PP_2930, L-serine dehydratase, putative, Pseudomonas putida

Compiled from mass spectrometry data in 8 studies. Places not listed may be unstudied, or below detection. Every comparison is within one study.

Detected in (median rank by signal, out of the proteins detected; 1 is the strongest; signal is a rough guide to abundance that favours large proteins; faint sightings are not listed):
cultured cells [no. 1300 of 2100 (7 studies, 1200 to 1700)]

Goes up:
p-coumarate added to D-alanine and L-malate vs D-alanine and L-malate alone, in engineered Pseudomonas putida KT2440 strain grown in M9 minimal medium: 1.7-fold (n=3)
isoprenol vs no isoprenol, in Pseudomonas putida KT2440 strain HGL0640 cultured in M9 glucose medium: 1.8-fold (n=3)